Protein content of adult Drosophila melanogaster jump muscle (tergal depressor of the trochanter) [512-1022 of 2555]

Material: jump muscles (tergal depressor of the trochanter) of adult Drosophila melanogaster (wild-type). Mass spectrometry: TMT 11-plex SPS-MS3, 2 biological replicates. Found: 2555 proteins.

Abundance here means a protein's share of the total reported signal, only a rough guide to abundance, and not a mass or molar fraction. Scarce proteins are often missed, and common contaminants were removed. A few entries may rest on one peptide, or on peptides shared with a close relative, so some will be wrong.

512. smt3 – Small ubiquitin-related modifier	170 ppm
513. AsnRS – Asparaginyl-tRNA synthetase, isoform A	170 ppm
514. Dmel\CG8613 – RE10908p	170 ppm
515. Dmel\CG3587 – EG:39E1.2 protein	170 ppm
516. Dmel\CG17816 – Nuclear protein MDM1	170 ppm
517. glob1 – GEO09476p1	170 ppm
518. RpL35A – Large ribosomal subunit protein eL33	170 ppm
519. Q5U0W4 – GM06787p	170 ppm
520. RpL34b – Large ribosomal subunit protein eL34	170 ppm
521. Moca-cyp – Peptidylprolyl cis-trans isomerase	170 ppm
522. Gclm – GCS light chain	170 ppm
523. by – Blistery, isoform A	170 ppm
524. b – Black, isoform C	170 ppm
525. Echs1 – Probable enoyl-CoA hydratase, mitochondrial	170 ppm
526. Tom70 – FI03495p	170 ppm
527. CG30122-RB – GM15464p	170 ppm
528. His4r – Histone H4	170 ppm
529. lic – Licorne	170 ppm
530. mod – Modulo, isoform C	170 ppm
531. D1 – D1 chromosomal protein, isoform C	170 ppm
532. AspRS – Aspartyl-tRNA synthetase, isoform A	170 ppm
533. A0A1B2AK09 – GEO13293p1	170 ppm
534. mEFTu2 – Elongation factor Tu, mitochondrial	170 ppm
535. Gbp2 – GH14572p	170 ppm
536. Npc2h – GEO08227p1	160 ppm
537. Gbeta13F – G protein beta-subunit 13F, isoform C	160 ppm
538. stv – Starvin, isoform F	160 ppm
539. Dmel\CG30122 – Uncharacterized protein, isoform C	160 ppm
540. CT9987 – GH07301p	160 ppm
541. GH07925p – Short/branched chain specific acyl-CoA dehydrogenase, mitochondrial	160 ppm
542. qkr58E-2 – Quaking related 58E-2, isoform A	160 ppm
543. Hibadh – 3-hydroxyisobutyrate dehydrogenase, mitochondrial	160 ppm
544. glo – AT27789p	160 ppm
545. Dmel\CG15343 – pyridoxal 5'-phosphate synthase	160 ppm
546. Dmel\CG1440 – Bleomycin hydrolase	160 ppm
547. BcDNA:RE18604 – Uncharacterized protein, isoform J	160 ppm
548. BcDNA:RH27395 – Uncharacterized protein, isoform B	160 ppm
549. Aats-val-RA – Valine--tRNA ligase	160 ppm
550. CG10623 – CG10623 protein	160 ppm
551. ApepP – Aminopeptidase P	160 ppm
552. Obp56d – FI09203p	160 ppm
553. B5RIN5 – Acyl-coenzyme A oxidase	160 ppm
554. Dak1 – UMP-CMP kinase	160 ppm
555. Tsp – Putative thrombospondin	160 ppm
556. eIF3j – Eukaryotic translation initiation factor 3 subunit J	160 ppm
557. Dmel\CG5001 – FI02090p	160 ppm
558. Cbp53E – Calbindin 53E, isoform B	160 ppm
559. EloB – Elongin B	160 ppm
560. Dmel\CG8635 – Uncharacterized protein, isoform B	160 ppm
561. Gss2 – Glutathione synthetase	150 ppm
562. EndoA – Endophilin-A	150 ppm
563. Vha36-3 – Vacuolar H[+] ATPase 36kD subunit 3, isoform C	150 ppm
564. ATP8 – ATPase 8	150 ppm
565. alphaCOP – Coatomer subunit alpha	150 ppm
566. HmgD – CG17950-PA	150 ppm
567. Chro – Chromator, isoform A	150 ppm
568. Sik2 – EG:22E5.8 protein	150 ppm
569. BBS9 – Uncharacterized protein	150 ppm
570. wrd – Serine/threonine protein phosphatase 2A regulatory subunit	150 ppm
571. Pur-alpha – LD15002p	150 ppm
572. Pdpr – RE39339p	150 ppm
573. Lpin – Lipin, isoform G	150 ppm
574. Ttd14 – TRPL translocation defect 14, isoform C	150 ppm
575. CG7701 – GH22734p	150 ppm
576. Srp72 – Signal recognition particle subunit SRP72	150 ppm
577. Rpn12 – 26S proteasome regulatory complex subunit p30	150 ppm
578. wdb – Serine/threonine protein phosphatase 2A regulatory subunit	150 ppm
579. Dmel\CG34331 – Uncharacterized protein, isoform B	150 ppm
580. und – Methionine aminopeptidase 2	150 ppm
581. Galphas – G protein alpha s subunit, isoform E	150 ppm
582. EMC8-9 – SD01117p	150 ppm
583. CG32068-RB – RH18256p	150 ppm
584. Dmel\CG42813 – Uridine diphosphate glucose pyrophosphatase NUDT14	150 ppm
585. A0A1B2AJ59 – GEO10156p1	150 ppm
586. Irp-1A – Iron regulatory protein 1A	150 ppm
587. tau – Microtubule-associated protein	150 ppm
588. AMPdeam – AMP deaminase	150 ppm
589. Coa7 – Uncharacterized protein, isoform C	150 ppm
590. Dmel\CG5597 – GH04238p	150 ppm
591. EMC1 – ER membrane protein complex 1, isoform A	140 ppm
592. RpL24 – Large ribosomal subunit protein eL24	140 ppm
593. Hrb27C – Heterogeneous nuclear ribonucleoprotein at 27C, isoform D	140 ppm
594. Dmel\CG10467 – Aldose 1-epimerase	140 ppm
595. CG5174 – RH27395p	140 ppm
596. Flo2 – Flotillin 2, isoform K	140 ppm
597. sw-RK – RH20911p	140 ppm
598. UbcE2H – CG2257	140 ppm
599. rump – FI21236p1	140 ppm
600. AP-1-2beta – AP complex subunit beta	140 ppm
601. Kr-h2 – Kruppel homolog 2, isoform C	140 ppm
602. eIF4G2 – SD03848p	140 ppm
603. Gyg – Glycogenin, isoform E	140 ppm
604. p47 – GH01724p	140 ppm
605. pHCl-1 – pH-sensitive chloride channel 1, isoform N	140 ppm
606. Dmel\CG6656 – GH19849p	140 ppm
607. Axs-RB – Anoctamin	140 ppm
608. heph – Hephaestus, isoform C	140 ppm
609. Sec31 – Protein transport protein Sec31A	140 ppm
610. sgll – Sugarlethal, isoform B	140 ppm
611. Spn55B – SD11922p	140 ppm
612. RpS28b – Small ribosomal subunit protein eS28	140 ppm
613. RpL15 – Ribosomal protein L15	140 ppm
614. CG16704 – RH31195p	140 ppm
615. pyd3 – LD13390p	140 ppm
616. Ref1 – LD24793p	130 ppm
617. Rpn13 – Regulatory particle non-ATPase 13, isoform G	130 ppm
618. Ptcd3 – Small ribosomal subunit protein mS39	130 ppm
619. SF2 – LD40489p	130 ppm
620. Cg25C-RC – RE33133p	130 ppm
621. nonA – No on or off transient A, isoform D	130 ppm
622. CG6459 – CG6459 protein	130 ppm
623. ORF3 – RNA-dependent DNA polymerase	130 ppm
624. DmTOM1 – GH05942p	130 ppm
625. parvin – GH23568p	130 ppm
626. l(2)k09913 – Lethal (2) k09913, isoform D	130 ppm
627. Sec23 – Protein transport protein SEC23	130 ppm
628. kst – Karst, isoform E	130 ppm
629. Dmel\CG12024 – Uncharacterized protein, isoform C	130 ppm
630. Prosbeta5 – Proteasome subunit beta	130 ppm
631. CG5822 – LP22840p	130 ppm
632. Doa – Darkener of apricot, isoform R	130 ppm
633. Dmel\CG8778 – SD19268p	130 ppm
634. Dmel\CG43346 – LD39232p2	130 ppm
635. CG13364-RA – RH21460p	130 ppm
636. Stoml2 – SD03319p	130 ppm
637. dMEMO – Protein MEMO1	130 ppm
638. B5RIJ9 – FI02875p	130 ppm
639. CG17896-RB – FI19805p1	130 ppm
640. Swim – RE01730p	130 ppm
641. A0A1B2AJY5 – GEO01114p1	130 ppm
642. Ar7 – AT08919p	130 ppm
643. rl-RB – Mitogen-activated protein kinase	130 ppm
644. His3.3A – H3L-like histone	130 ppm
645. His2A:CG33859 – Histone H2A	130 ppm
646. mRpL46 – Mitochondrial ribosomal protein L46	130 ppm
647. Obp56e – Odorant-binding protein 56e	130 ppm
648. eRF3 – Eukaryotic translation release factor 3, isoform C	130 ppm
649. Rpn10 – Regulatory particle non-ATPase 10, isoform B	130 ppm
650. Spase25 – Signal peptidase complex subunit 2	130 ppm
651. Dmel\CG4603 – Ubiquitin thioesterase OTU	130 ppm
652. Gart – Trifunctional purine biosynthetic protein adenosine-3	130 ppm
653. janA-RB – FI13730p	130 ppm
654. Apt1 – palmitoyl-protein hydrolase	120 ppm
655. Ect4 – Ectoderm-expressed 4, isoform D	120 ppm
656. A0A1B2AJV1 – GEO07409p1	120 ppm
657. Prx6a – 1-Cys peroxiredoxin	120 ppm
658. CG15067-RA – RH32613p	120 ppm
659. Dek – Dek, isoform B	120 ppm
660. Dip-C – Dipeptidase C, isoform A	120 ppm
661. pix – Protein Pixie	120 ppm
662. Dmel\CG4538 – Caseinolytic protease chaperone subunit, isoform C	120 ppm
663. Acat1 – Acetyl-CoA acetyltransferase 1, isoform A	120 ppm
664. ben – Bendless, isoform B	120 ppm
665. fray – Ste20-like protein kinase	120 ppm
666. Lnpk – Endoplasmic reticulum junction formation protein lunapark	120 ppm
667. CG17822 – FI03704p	120 ppm
668. HisRS – histidine--tRNA ligase	120 ppm
669. CT16187 – 3-hydroxyisobutyryl-CoA hydrolase, mitochondrial	120 ppm
670. eIF4B – Eukaryotic initiation factor 4B	120 ppm
671. Dmel\CG8149 – LD31448p	120 ppm
672. Crk – Crk oncogene, isoform E	120 ppm
673. Srlp – LP03547p	120 ppm
674. Rac1 – Rac1, isoform B	120 ppm
675. knon – GH25986p	120 ppm
676. comt – Comatose, isoform B	120 ppm
677. PIG-L – N-acetylglucosaminyl-phosphatidylinositol de-N-acetylase	120 ppm
678. Dmel\CG1943 – GEO05313p1	120 ppm
679. Spc105R-RA – IP22012p	120 ppm
680. MRP – Multidrug-Resistance like protein 1, isoform A	120 ppm
681. Roe1-RA – GrpE protein homolog	120 ppm
682. YME1L – ATP-dependent zinc metalloprotease YME1L	120 ppm
683. CG1055 – Smallish, isoform F	120 ppm
684. Scp2 – Calcium-binding protein	120 ppm
685. Chmp1 – Charged multivesicular body protein 1, isoform A	120 ppm
686. A0A1B2AJW2 – GEO07171p1	120 ppm
687. BEST:GH09055 – Zinc carboxypeptidase A 1	120 ppm
688. CG8446-RE – FI15274p1	120 ppm
689. Gale – UDP-galactose 4'-epimerase, isoform B	120 ppm
690. Osbp – Oxysterol-binding protein	120 ppm
691. Dmel\CG5554 – Thioredoxin-related transmembrane protein 1	120 ppm
692. RpL10 – Ribosomal protein L10, isoform E	120 ppm
693. CG30022;CG30023 – Persulfide dioxygenase ETHE1, mitochondrial	110 ppm
694. sqa – Spaghetti-squash activator, isoform C	110 ppm
695. CG32566 – Uncharacterized protein, isoform C	110 ppm
696. 15010468 – Haloacid dehalogenase-like hydrolase domain-containing protein 2	110 ppm
697. Rab8 – LD44762p	110 ppm
698. Non2 – LD45195p	110 ppm
699. CG1560 – CG1560	110 ppm
700. MtnA – Metallothionein A, isoform B	110 ppm
701. TrpRS – Tryptophanyl-tRNA synthetase	110 ppm
702. hts-RF – MIP03122p	110 ppm
703. Dmel\CG9577 – Delta(3,5)-Delta(2,4)-dienoyl-CoA isomerase, mitochondrial	110 ppm
704. Frq2 – Frequenin-2	110 ppm
705. Svil – Supervillin, isoform AE	110 ppm
706. ACAT – Acetyl-CoA acetyltransferase 2	110 ppm
707. CG10727 – Uncharacterized protein, isoform F	110 ppm
708. Aldh7A1 – aldehyde dehydrogenase (NAD(+))	110 ppm
709. CG13335 – GEO02102p1	110 ppm
710. fbp – Fructose-1,6-bisphosphatase	110 ppm
711. Paics – Ade5, isoform B	110 ppm
712. dp22 – PRA1 family protein	110 ppm
713. Arp53D – AT26678p	110 ppm
714. Mhcl – Myosin heavy chain-like, isoform B	110 ppm
715. Dmel\CG1532 – Uncharacterized protein, isoform A	110 ppm
716. Nrd1 – FI23714p1	110 ppm
717. CG10512 – GH06154p	110 ppm
718. ABCB7-RB – Iron-sulfur clusters transporter ABCB7, mitochondrial	110 ppm
719. CHOp24 – CHOp24, isoform A	110 ppm
720. antr – Antares, isoform A	110 ppm
721. lwr – Dorsal interacting protein 4	110 ppm
722. Nedd8 – Nedd8, isoform B	110 ppm
723. Ggamma30A – Guanine nucleotide-binding protein subunit gamma	110 ppm
724. Hel25E – Helicase at 25E, isoform D	110 ppm
725. ems – RE15812p	110 ppm
726. mub – Mushroom-body expressed, isoform I	110 ppm
727. anon-WO0172774.24 – UBX domain-containing protein 4	110 ppm
728. Dmel\CG11400 – GH01142p	110 ppm
729. chic – Profilin	110 ppm
730. Mical – Molecule interacting with CasL, isoform K	110 ppm
731. MICU3 – RH09265p	110 ppm
732. Uch-L5 – Ubiquitin carboxyl-terminal hydrolase	110 ppm
733. Vps2 – RH72336p	100 ppm
734. Dmel\CG4972 – Nicalin	100 ppm
735. eff – Effete, isoform B	100 ppm
736. mRpS31 – Mitochondrial ribosomal protein S31	100 ppm
737. HDC15078 – HDC15078	100 ppm
738. Tps1 – BcDNA.GH08860	100 ppm
739. B0LUZ3 – Drosomycin 5	100 ppm
740. CG13783 – IP10669p	100 ppm
741. Nt5c – FI20020p1	100 ppm
742. AdenoK – LP07155p	100 ppm
743. GstE13 – Glutathione S transferase E13, isoform A	100 ppm
744. CNPYb – Canopy b	100 ppm
745. bel-RB – RNA helicase	100 ppm
746. sds22 – GH07711p	100 ppm
747. Ars2 – Arsenic resistance protein 2, isoform E	100 ppm
748. AdSL – Adenylosuccinate lyase	100 ppm
749. anon-EST:Posey161 – GEO07179p1	100 ppm
750. Cp7Fb – Chorion protein b at 7F, isoform A	100 ppm
751. CT16527 – GH04232p	100 ppm
752. Dmel\CG4390 – S-formylglutathione hydrolase	100 ppm
753. lqf – Liquid facets, isoform G	100 ppm
754. Sc2-RA – FI06688p	100 ppm
755. AIF – Apoptosis inducing factor, isoform C	100 ppm
756. sni – LD36273p	100 ppm
757. pdgy – Luciferin 4-monooxygenase	99 ppm
758. Dmel\CG5377 – FI07666p	99 ppm
759. GstE11 – Glutathione S transferase E11, isoform A	99 ppm
760. Dmel\CG2861 – Uncharacterized protein, isoform E	99 ppm
761. AnnX-RA – RT07313p	99 ppm
762. eIF-2beta-RA – Eukaryotic translation initiation factor 2 subunit 2	99 ppm
763. caz – Cabeza, isoform D	99 ppm
764. CG17618 – Uncharacterized protein, isoform D	99 ppm
765. VhaAC45 – V-type proton ATPase subunit S1	99 ppm
766. mxt – Mextli, isoform G	99 ppm
767. Fit2 – Fermitin 2	98 ppm
768. Nak – Numb-associated kinase, isoform E	98 ppm
769. Rm62 – Rm62, isoform H	98 ppm
770. Dmel\CG3793 – Leucine carboxyl methyltransferase 1	97 ppm
771. CG4446 – RE01687p	97 ppm
772. Lis-1 – Lissencephaly-1 homolog	97 ppm
773. alpha-Est7 – Carboxylic ester hydrolase	97 ppm
774. Dmel\CG15211 – RE01453p	97 ppm
775. AcCoAS – Acetyl-coenzyme A synthetase	97 ppm
776. Qsox1 – Sulfhydryl oxidase	97 ppm
777. Vps29 – Vacuolar protein sorting-associated protein 29	97 ppm
778. mIF2 – RE37995p	96 ppm
779. Vps35 – Vacuolar protein sorting-associated protein 35	96 ppm
780. Rap2l – small monomeric GTPase	96 ppm
781. jagn – Jagunal, isoform B	96 ppm
782. Rheb – Uncharacterized protein Rheb	96 ppm
783. Pgm2a – Phosphomannomutase 45A	95 ppm
784. clu – Protein clueless	95 ppm
785. Atox1 – Antioxidant 1 copper chaperone, isoform A	95 ppm
786. Ubc4 – Ubiquitin conjugating enzyme 4, isoform B	95 ppm
787. CG31758 – Uncharacterized protein, isoform A	95 ppm
788. Acbp1 – Acyl-CoA binding protein 1, isoform A	95 ppm
789. Cda5 – Chitin deacetylase-like 5, isoform J	94 ppm
790. Dmel\CG34260 – MD-2-related lipid-recognition domain-containing protein	94 ppm
791. bur – Burgundy, isoform B	94 ppm
792. brp – Bruchpilot, isoform J	93 ppm
793. Tom40 – Translocase of outer membrane 40, isoform C	93 ppm
794. CalpB – Calpain-B, isoform B	93 ppm
795. trc – Tricornered, isoform B	93 ppm
796. Faa – Fumarylacetoacetase	93 ppm
797. Dmel\CG11007 – Uncharacterized protein, isoform B	93 ppm
798. Lon – Lon protease homolog, mitochondrial	92 ppm
799. Sec61alpha-RA – LP19279p	92 ppm
800. BcDNA:RE30174 – CG16985 protein	92 ppm
801. Cortactin – Cortactin, isoform A	92 ppm
802. Dmel\CG5510 – RE50040p	92 ppm
803. Synd – LD46328p	92 ppm
804. Ist1 – IST1 homolog	92 ppm
805. Henna – Henna mutant bp	92 ppm
806. Dmel\CG11760 – GEO13292p1	92 ppm
807. RpS21 – 40S ribosomal protein S21	92 ppm
808. CG17108 – GH24939p	92 ppm
809. Mtor – Megator, isoform B	91 ppm
810. mRpL38 – Mitochondrial ribosomal protein L38	91 ppm
811. A0A1B2AKB3 – GEO02477p1	91 ppm
812. Fdx2 – Adrenodoxin-like protein 2, mitochondrial	91 ppm
813. Usp7 – Ubiquitin-specific protease 7, isoform C	90 ppm
814. Dmel\CG10103 – IST1 homolog	90 ppm
815. Nsf2 – N-ethylmaleimide-sensitive factor 2, isoform B	90 ppm
816. psidin-RA – Phagocyte signaling-impaired protein	90 ppm
817. scrib – Scribbled, isoform O	90 ppm
818. sqd – Squid, isoform E	90 ppm
819. AGO1 – Argonaute protein	89 ppm
820. RpL35-RA – GH20886p	89 ppm
821. Q6NNT8 – Kinesin-like protein	89 ppm
822. Rpt3R – AT28212p	89 ppm
823. LD24471 – LD24471p	89 ppm
824. BEST:LD29996 – GH21273p	89 ppm
825. Dmel\CG7332 – Ubiquitin carboxyl-terminal hydrolase MINDY	88 ppm
826. cact – Cactus, isoform E	88 ppm
827. Dmel\CG1635 – LD44914p	88 ppm
828. Sec16 – Secretory 16, isoform E	88 ppm
829. ScsbetaG – Succinate--CoA ligase	88 ppm
830. CG17224 – SD19372p	88 ppm
831. Cdc37 – Hsp90 co-chaperone Cdc37	88 ppm
832. Mlc-c – Myosin light chain cytoplasmic, isoform B	88 ppm
833. GstD9-RA – AT21115p	88 ppm
834. Ude – Uracil-DNA degrading factor, isoform B	87 ppm
835. CG2907 – Ketoreductase domain-containing protein	87 ppm
836. RpL18 – Ribosomal protein L18, isoform B	87 ppm
837. Dmel\CG1890 – Tubulin-specific chaperone A	87 ppm
838. fmt – Uncharacterized protein, isoform B	86 ppm
839. CG9156 – Serine/threonine-protein phosphatase	86 ppm
840. Apc – APC-like, isoform A	86 ppm
841. Dmel\CG5068 – Protein phosphatase methylesterase 1	86 ppm
842. CG11981 – Proteasome subunit beta	86 ppm
843. CG31664 – IP12501p	86 ppm
844. teq – Tequila, isoform G	86 ppm
845. Fatp2 – long-chain-fatty-acid--CoA ligase	86 ppm
846. Dmel\CG12279 – Sulfurtransferase	86 ppm
847. Cox17 – Cytochrome c oxidase copper chaperone	86 ppm
848. stck – LIM domain-containing protein	85 ppm
849. Cul2 – Cullin 2, isoform A	85 ppm
850. Sph242 – Phenoloxidase-activating factor 2	85 ppm
851. CG8810 – GEO02273p1	85 ppm
852. CkIalpha – Casein kinase ialpha, isoform D	85 ppm
853. Rbp9 – IP15810p	85 ppm
854. SNF4Agamma – FI14001p1	85 ppm
855. Gs1l – GS1-like, isoform B	84 ppm
856. IscU – Iron-sulfur cluster assembly enzyme IscU	84 ppm
857. Had1 – L-gulonate 3-dehydrogenase	84 ppm
858. hoip – Hoi-polloi, isoform B	84 ppm
859. sm – RE74969p	84 ppm
860. Naa15-16 – N(Alpha)-acetyltransferase 15/16, isoform A	83 ppm
861. Eaat1 – Amino acid transporter	83 ppm
862. Su(var)2-HP2 – RE12383p	83 ppm
863. Dmel\CG3164 – Uncharacterized protein, isoform B	83 ppm
864. Nt5b – 5' nucleotidase B, isoform E	83 ppm
865. mRpS30 – GH05406p	83 ppm
866. Nmdmc – NAD-dependent methylenetetrahydrofolate dehydrogenase, isoform C	83 ppm
867. mRpS23 – Mitochondrial ribosomal protein S23	83 ppm
868. bcn92 – Bcn92-RA	83 ppm
869. Kyat – FI04487p	82 ppm
870. Snx3 – Sorting nexin-3	82 ppm
871. Tsp42Ef – Tetraspanin	82 ppm
872. Src42A-RB – Tyrosine-protein kinase	82 ppm
873. P58IPK – LD25575p	82 ppm
874. Rpt6R – Regulatory particle triple-A ATPase 6-related	82 ppm
875. RpS5a – Ribosomal protein S5a, isoform B	81 ppm
876. CHMP2B – Charged multivesicular body protein 2b	81 ppm
877. eIF1A – Eukaryotic translation initiation factor 1A	81 ppm
878. KrT95D – Krueppel target at 95D, isoform A	81 ppm
879. mRpS9 – Mitochondrial ribosomal protein S9	81 ppm
880. SCCRO4 – Defective in cullin neddylation protein	81 ppm
881. Updo – Uroporphyrinogen decarboxylase	81 ppm
882. Vha13 – V-type proton ATPase subunit G	81 ppm
883. Dmel\CG1907 – Mitochondrial 2-oxoglutarate/malate carrier protein	81 ppm
884. Ar4 – LD24696p	81 ppm
885. Vta1 – Vacuolar protein sorting-associated protein VTA1 homolog	80 ppm
886. Coprox – Coproporphyrinogen oxidase, isoform B	80 ppm
887. eRF1 – Eukaryotic translation release factor 1, isoform H	80 ppm
888. Dmel\CG4612 – LD36772p	80 ppm
889. whd – carnitine O-palmitoyltransferase	80 ppm
890. su(Hw) – Suppressor of hairy wing, isoform C	79 ppm
891. tacc – Transforming acidic coiled-coil protein, isoform K	79 ppm
892. CG4236 – CG4236-PA	79 ppm
893. spag – RNA polymerase II-associated protein 3	79 ppm
894. Tspo – GH02075p	79 ppm
895. emb – Embargoed, isoform B	79 ppm
896. Dmel\CG5045 – ATP-dependent Clp protease proteolytic subunit	79 ppm
897. Dbp80 – Dead box protein 80, isoform E	79 ppm
898. Pp1alpha-96A – Serine/threonine-protein phosphatase	79 ppm
899. mge – Mitochondrial import receptor subunit TOM22 homolog	78 ppm
900. ham – Hamlet, isoform B	78 ppm
901. CG33303-RA – Dolichyl-diphosphooligosaccharide--protein glycosyltransferase subunit 1	78 ppm
902. Hrb87F – Heterogeneous nuclear ribonucleoprotein at 87F, isoform C	78 ppm
903. Fundc1 – RE45833p	78 ppm
904. Obp56g – IP01903p	78 ppm
905. CG14366 – Kramer, isoform G	77 ppm
906. Dmel\CG11134 – Probable methylthioribulose-1-phosphate dehydratase	77 ppm
907. Dmel\CG4752 – FI03324p	77 ppm
908. Dmel\CG6983 – Adipose-secreted signaling protein	77 ppm
909. Dmel\CG42258 – Uncharacterized protein, isoform C	77 ppm
910. Naprt – Uncharacterized protein, isoform H	76 ppm
911. MetRS – Methionine--tRNA ligase, cytoplasmic	76 ppm
912. Capr – Caprin, isoform B	76 ppm
913. Dmel\CG6726 – N-acyl-aliphatic-L-amino acid amidohydrolase	76 ppm
914. key-RA – FI08812p	76 ppm
915. Dmel\CG18547 – IP11040p	76 ppm
916. CC4 – Uncharacterized protein, isoform B	75 ppm
917. Gad1 – Glutamic acid decarboxylase 1, isoform D	75 ppm
918. Eip63F-1 – Ecdysone-induced protein 63F 1, isoform C	75 ppm
919. koi – Klaroid, isoform B	75 ppm
920. RpL36A – IP17351p	75 ppm
921. RpS24 – 40S ribosomal protein S24	75 ppm
922. ImpL3 – L-lactate dehydrogenase	75 ppm
923. Agpat3 – 1-Acylglycerol-3-phosphate O-acyltransferase 3, isoform A	75 ppm
924. EMC2A – ER membrane protein complex subunit 2	75 ppm
925. Pgam5 – Phosphoglycerate mutase 5, isoform B	74 ppm
926. PAPLA1 – Phosphatidic acid phospholipase A1, isoform D	74 ppm
927. meru – Meru, isoform D	74 ppm
928. Dmel\CG1416 – LD43819p	74 ppm
929. msk – Ran binding protein 7	73 ppm
930. Dmel\CG10799 – IP16508p	73 ppm
931. tsu-RA – RNA-binding protein 8A	73 ppm
932. Tmem208 – Transmembrane protein 208	73 ppm
933. CG32441 – RE66462p	73 ppm
934. CG3024 – CG3024	73 ppm
935. Klp59D – AT07729p	73 ppm
936. Rad23 – UV excision repair protein RAD23	73 ppm
937. Dmel\CG14657 – LD28447p	72 ppm
938. CG30410 – ribose-5-phosphate isomerase	72 ppm
939. CG9617 – CG9617-PA	72 ppm
940. Pkc98E – Protein kinase C	72 ppm
941. A9UNH6 – RE06041p	72 ppm
942. Dmel\CG18233 – procollagen-proline 4-dioxygenase	72 ppm
943. Dmel\CG15715 – Zinc finger protein 706	72 ppm
944. uex – Unextended protein	71 ppm
945. CG5045 – ATP-dependent Clp protease proteolytic subunit	71 ppm
946. Dmel\CG3702 – LP05054p	71 ppm
947. Vps24 – GH14561p	71 ppm
948. Dmel\CG13144 – IP09348p	70 ppm
949. Psi – P-element somatic inhibitor, isoform C	70 ppm
950. Rab35 – LD28840p	70 ppm
951. Dmel\CG13653 – Uncharacterized protein	70 ppm
952. CG9112 – Reticulocalbin-3	70 ppm
953. Rbcn-3A – Uncharacterized protein DmX	70 ppm
954. C1C535 – MIP06286p	70 ppm
955. gammaCop-RA – Coatomer subunit gamma	70 ppm
956. Hrs-RB – Hepatocyte growth factor-regulated tyrosine kinase substrate	70 ppm
957. Cpr62Bb – Cuticular protein 62Bb, isoform A	69 ppm
958. CG8021-RA – IP20449p	69 ppm
959. Gtp-bp-RA – FI05231p	69 ppm
960. Imp – IGF-II mRNA-binding protein, isoform K	69 ppm
961. Dmel\CG5381 – Uncharacterized protein, isoform A	69 ppm
962. eIF4E1 – Eukaryotic translation initiation factor 4E1, isoform H	68 ppm
963. l(2)tid – Lethal (2) tumorous imaginal discs, isoform D	68 ppm
964. alpha-Adaptin-RB – AP-2 complex subunit alpha	68 ppm
965. CkIIalpha – Casein kinase IIalpha, isoform C	68 ppm
966. Wdfy2 – LD41958p	68 ppm
967. Pmp70 – Peroxisomal membrane protein 70 kDa, isoform C	68 ppm
968. Acsf2 – Medium-chain acyl-CoA ligase ACSF2, mitochondrial	68 ppm
969. Tnpo – Transportin-1	68 ppm
970. CG30491;CG30495 – NADP-retinol dehydrogenase	67 ppm
971. CG5162 – RH13728p	67 ppm
972. baf – Barrier to autointegration factor, isoform B	67 ppm
973. D2hgdh – D-2-hydroxyglutarate dehydrogenase, mitochondrial	67 ppm
974. Dhrs4 – Dehydrogenase/reductase 4	67 ppm
975. kuk – Kugelkern, isoform A	67 ppm
976. Aralar – Electrogenic aspartate/glutamate antiporter Aralar, mitochondrial	67 ppm
977. Cyt-c-d – Cytochrome c distal, isoform B	66 ppm
978. CtsB1 – Cathepsin B1, isoform A	66 ppm
979. EG:17E2.1 – LD17911p	66 ppm
980. ics – Icarus, isoform A	66 ppm
981. Ubqn – Ubiquilin-like protein	66 ppm
982. l(2)tid-RB – DnaJ homolog l(2)tid, mitochondrial	66 ppm
983. CG5154 – CG5154 protein	65 ppm
984. Sh – Shaker, isoform H	65 ppm
985. CG9928 – RH70154p	65 ppm
986. Dmel\CG5323 – GEO08987p1	65 ppm
987. A0A1B2AKF1 – GEO09347p1	65 ppm
988. Nup133 – Nup133	65 ppm
989. FOHSDR – GH01837p	64 ppm
990. BicD – Bicaudal D, isoform D	64 ppm
991. Dmel\CG34327 – FI17379p1	64 ppm
992. tws-RB – Serine/threonine-protein phosphatase 2A 55 kDa regulatory subunit B	64 ppm
993. ctp – Dynein light chain	64 ppm
994. flw – Serine/threonine-protein phosphatase	64 ppm
995. BG:DS06874.7 – Uncharacterized protein	64 ppm
996. Dmel\CG8187 – LD35843p	64 ppm
997. CG7990 – GH28883p	64 ppm
998. HDC09502 – HDC09502	64 ppm
999. BVR – TA01656p1	63 ppm
1000. Q1EC44 – IP02096p	63 ppm
1001. Alr – Sulfhydryl oxidase	63 ppm
1002. MESK2 – GH02495p	63 ppm
1003. Ykt6 – LD34211p	63 ppm
1004. gish – Gilgamesh, isoform C	63 ppm
1005. Dmel\CG4186 – Coiled-coil-helix-coiled-coil-helix domain-containing protein 7	63 ppm
1006. EloC – Elongin C, isoform A	63 ppm
1007. Dmel\CG8128 – FI03680p	63 ppm
1008. Ssrp-RA – FACT complex subunit SSRP1	63 ppm
1009. lva – Lava lamp, isoform D	63 ppm
1010. Dmel\CG5131 – Mitochondrial inner membrane protease ATP23	62 ppm
1011. CSN5 – COP9 signalosome subunit 5, isoform B	62 ppm
1012. Dmel\CG6984 – Enoyl-CoA hydratase domain-containing protein 3, mitochondrial	62 ppm
1013. Sccpdh2 – RH49330p	62 ppm
1014. Tango4 – Pleiotropic regulator 1	62 ppm
1015. DMG8-chr3R.14.009 – Uncharacterized protein	62 ppm
1016. Syb – GEO12465p1	62 ppm
1017. faf – Fat facets, isoform D	61 ppm
1018. Snap24 – Synaptosomal-associated protein	61 ppm
1019. mRpL40 – Mitochondrial ribosomal protein L40	61 ppm
1020. ORY – Occludin-like protein	61 ppm
1021. CG30423-RB – FI09324p	61 ppm
1022. RpS27 – 40S ribosomal protein S27	61 ppm